# TG 18:1_18:2_20:4

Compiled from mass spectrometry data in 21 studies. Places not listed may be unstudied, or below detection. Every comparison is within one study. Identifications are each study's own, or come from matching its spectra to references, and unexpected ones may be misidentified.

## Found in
  blood plasma (Homo sapiens); 3 studies
  liver (Mus musculus); 2 studies
  skeletal muscle (Danio rerio); 1 study
  dedifferentiated liposarcoma cells (Homo sapiens); 1 study
  bone (Homo sapiens); 1 study
  MIA PaCa-2 cells (Homo sapiens); 1 study
  PANC-1 cells (Homo sapiens); 1 study
  white adipose tissue (Homo sapiens); 1 study
  brown adipose tissue (Mus musculus); 1 study
  ear skin (Mus musculus); 1 study
  blood serum (Mus musculus); 1 study
  lung (Mus musculus); 1 study
  lung (Mus musculus with Mycobacterium tuberculosis); 1 study
  blood plasma (Mus musculus); 1 study
  inguinal adipose tissue (Mus musculus); 1 study
  perigonadal adipose tissue (Mus musculus); 1 study
  bone marrow myeloid cells (Mus musculus); 1 study
  pancreatic tumor cancer cells (Mus musculus); 1 study
  perigonadal white adipose tissue (Mus musculus); 1 study
  brain (Mus musculus); 1 study

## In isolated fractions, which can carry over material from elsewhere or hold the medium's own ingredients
  skeletal muscle, mitochondria (Mus musculus); 1 study
  blood plasma, lipoprotein fractions (Mus musculus); 1 study

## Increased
  atorvastatin (72 h) vs untreated, in patient-derived dedifferentiated liposarcoma cell lines: 1.7× (n=18)
  colorectal cancer vs healthy controls, in human feces: 4.7× (n=30)

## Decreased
  Fads2 knockout vs wild type, in brown adipose tissue of 8-10 week old male C57BL/6J mice: 2.3× (n=3)
  Spade vs wild type at 8 weeks, in ear skin of mice at 8 weeks of age: 1.7× (n=4)
  Spade vs wild type at 10 weeks, in ear skin of mice at 10 weeks of age: 3.6× (n=3)
  12 weeks after Mycobacterium tuberculosis infection vs uninfected, in lung of adult female BALB/c mice: 1.8× (n=5)
  adipocyte-specific ATGL knockout vs control, in perigonadal white adipose tissue of adult mice: 1.9× (n=4)